Iron compound ABC transporter, iron compound-binding protein SirA (sirA), Staphylococcus aureus

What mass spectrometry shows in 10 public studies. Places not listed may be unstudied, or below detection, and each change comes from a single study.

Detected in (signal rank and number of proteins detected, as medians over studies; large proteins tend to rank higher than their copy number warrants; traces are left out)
cultured cells	#500 of 1400 (8 studies, middle half 410 to 550)

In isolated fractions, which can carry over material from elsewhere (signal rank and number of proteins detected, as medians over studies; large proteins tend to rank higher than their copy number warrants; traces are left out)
cultured cells, culture medium	#130 of 950 (2 studies)

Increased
pooled human serum (2 h) vs RPMI 1640 medium (2 h) — Staphylococcus aureus strain BPH2760 cultured cells — 5.3× (n=6)
pooled human serum (2 h) vs RPMI 1640 medium (2 h) — Staphylococcus aureus strain BPH2819 cultured cells — 2.4× (n=6)
nanopillar surface NW-850-5 vs smooth titanium control surface — Staphylococcus aureus Newman cells recovered from titanium discs after 24 h — 2.5× (n=3)
500 µM 2,2-dipyridyl (6 h) vs untreated — Staphylococcus aureus USA300 LAC wild-type cells grown in TSB — 36× (n=3)
6 µM L15 (5 h) vs DMSO — Staphylococcus aureus USA300 Lac (JE2) cells — 2.8× (n=4)

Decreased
6 h vs 3 h of growth — cells of Staphylococcus aureus USA300 LAC grown in TSB — 1.8× (n=4)
16 h vs 3 h of growth — cells of Staphylococcus aureus USA300 LAC grown in TSB — 2.6× (n=4)
16 h vs 3 h of growth — secreted proteins from Staphylococcus aureus USA300 LAC cultures grown in TSB — 1.9× (n=4)